Krt36 Keratin, type I cuticular Ha6 in Mus musculus

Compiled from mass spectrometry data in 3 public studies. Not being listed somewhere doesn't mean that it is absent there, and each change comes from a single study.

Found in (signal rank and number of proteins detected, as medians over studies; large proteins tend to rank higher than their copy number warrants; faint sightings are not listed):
- tear fluid — no. 65 of 1100 (1 study)
- saliva — no. 180 of 2700 (1 study)
- forepaw — no. 330 of 3500 (1 study)